Title: FTH1 Ferritin, Sus scrofa [A0A287AL10]

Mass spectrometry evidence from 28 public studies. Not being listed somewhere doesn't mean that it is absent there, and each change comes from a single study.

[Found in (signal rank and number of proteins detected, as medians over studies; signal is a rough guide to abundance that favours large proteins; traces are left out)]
- duodenum [no. 69 of 3500 (1 study)]
- stomach pylorus [no. 100 of 3000 (1 study)]
- proximal colon [no. 160 of 3500 (1 study)]
- caudate nucleus [no. 270 of 5100 (1 study)]
- sperm [no. 170 of 1700 (1 study)]
- cecum [no. 250 of 3500 (1 study)]
- distal colon [no. 280 of 3200 (1 study)]
- pancreas [no. 450 of 6900 (1 study)]
- liver [no. 350 of 3700 (2 studies, 290 to 400)]
- heart left ventricle [no. 350 of 3500 (1 study)]
- sperm [no. 270 of 1500 (2 studies, 250 to 280)]
- lung [no. 490 of 2800 (2 studies, 410 to 580)]
- ileal contents [no. 160 of 270 (1 study)]
- ileum [no. 560 of 3300 (1 study)]
- kidney [no. 740 of 3300 (1 study)]
- lung [no. 1000 of 6100 (1 study)]
- jejunum [no. 880 of 3500 (1 study)]
- artery [no. 710 of 2100 (1 study)]
- stomach fundus [no. 780 of 2400 (1 study)]
- heart [no. 780 of 2400 (1 study)]
- endometrium [no. 1200 of 5100 (1 study)]
- granulosa cells [no. 1100 of 3100 (1 study)]
- cerebral cortex [no. 1500 of 4600 (1 study)]
- pituitary gland [no. 1800 of 6400 (1 study)]
- left ventricle [no. 1600 of 5000 (1 study)]
- anterior pituitary cells [no. 1900 of 6400 (1 study)]
- right ventricle [no. 2100 of 5000 (1 study)]
- lung lower lobe [no. 1700 of 3200 (1 study)]
- left atrium [no. 2400 of 5200 (1 study)]
- adenohypophysis [no. 1700 of 2600 (1 study)]
- peripheral blood mononuclear cells [no. 1900 of 2800 (1 study)]
- pancreatic ductal organoids [no. 3200 of 8300 (1 study)]
- right atrium [no. 2600 of 5200 (1 study)]

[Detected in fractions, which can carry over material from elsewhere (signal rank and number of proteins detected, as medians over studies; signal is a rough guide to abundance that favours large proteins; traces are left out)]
- liver, microsomes [no. 38 of 240 (1 study)]

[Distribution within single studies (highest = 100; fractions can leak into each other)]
- proximal colon 100, distal colon 72, jejunum 55

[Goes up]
- 240 days vs 60 days of age — backfat of Ningxiang barrow pigs — 1.3-fold (n=3)
- postnatal day 3 vs adult — liver microsomes of Göttingen minipigs — 3.2-fold (n=4)
- postnatal day 1 vs adult — liver microsomes of Göttingen minipigs — 11-fold (n=4)
- gestational day 108 vs adult — liver microsomes of Göttingen minipigs — 12-fold (n=4)

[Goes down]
- antioxidant supplementation vs none, both on mycotoxin-contaminated diet — cytosolic fraction of kidney from weaned piglets — 1.6-fold (n=4)
- postnatal day 28 vs adult — liver microsomes of Göttingen minipigs — 2.8-fold (n=4)

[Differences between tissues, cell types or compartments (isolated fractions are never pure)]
- jejunum vs proximal colon — gastrointestinal mucus of adult pig — 1.8-fold lower (n=3)